## Proser2 – Proline and serine-rich protein 2, Mus musculus

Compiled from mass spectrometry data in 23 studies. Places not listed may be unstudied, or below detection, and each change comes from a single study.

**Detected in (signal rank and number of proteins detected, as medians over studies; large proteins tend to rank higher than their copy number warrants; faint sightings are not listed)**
- pancreatic epithelial cells: no. 930 of 5400 (1 study)
- frontal cortex: no. 920 of 4200 (1 study)
- mIMCD3 cells: no. 1400 of 5400 (1 study)
- fetal liver HSPCs: no. 1200 of 3800 (1 study)
- pancreatic cancer organoids: no. 1700 of 5100 (1 study)
- podocytes: no. 2800 of 7400 (1 study)
- pancreatic cancer cells: no. 3200 of 7100 (1 study)
- liver: no. 3500 of 6100 (8 studies, middle half 2900 to 4200)
- small cell lung cancer cells: no. 3500 of 5700 (1 study)
- pancreas: no. 4400 of 7900 (1 study)
- stomach: no. 4400 of 7400 (2 studies, 4200 to 4600)
- brain: no. 6400 of 9400 (1 study)

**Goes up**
- 4 weeks vs 1 week of age, in spleen of C57BL/6J mice: 1.5x (n=10)

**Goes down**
- Foxn1 overexpression vs GFP control, both in normoxia, in cultured mouse keratinocytes co-cultured with dermal fibroblasts: 1.7x
- Foxn1 overexpression vs GFP control, both in hypoxia, in cultured mouse keratinocytes co-cultured with dermal fibroblasts: 1.6x
- 24 h 2D culture of primary hepatocytes vs whole liver, in primary hepatocytes isolated from liver of adult male C57BL/6NTac mice and 2D-cultured vs liver of adult male C57BL/6NTac mice: 4x (n=8)

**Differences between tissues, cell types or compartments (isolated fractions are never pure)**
- kidney vs liver, ZT4, in Mus musculus nuclear extract: 4.3x lower (n=3)
- kidney vs liver, ZT7, in Mus musculus nuclear extract: 3.1x lower (n=3)
- lung vs liver, ZT7, in Mus musculus nuclear extract: 1.5x lower (n=3)

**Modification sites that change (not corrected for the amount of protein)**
- S185 and/or S187 phosphorylation (Q8C5R2): 32 °C vs 37 °C, both in 350 mOsm/l medium, in quiescent primary lung fibroblasts from mice, grown to confluence in culture: 1.9x lower (n=2)
- S220 phosphorylation (Q8C5R2): insulin (100 nM, 10 min) vs no insulin, in MPQ-treated cells, in mouse 3T3-L1 adipocytes differentiated in culture: 3.3x higher (n=4)
- S220 phosphorylation (Q8C5R2): insulin (100 nM, 10 min) vs no insulin, in antimycin A-treated cells, in mouse 3T3-L1 adipocytes differentiated in culture: 7.9x higher (n=4)
- S223 phosphorylation (Q8C5R2): insulin (100 nM, 10 min) vs no insulin, in antimycin A-treated cells, in mouse 3T3-L1 adipocytes differentiated in culture: 13x higher (n=4)
- S223 phosphorylation (Q8C5R2): 450 mOsm/l medium vs 350 mOsm/l control, both at 37 °C, in quiescent primary lung fibroblasts from mice, grown to confluence in culture: 1.3x lower (n=2)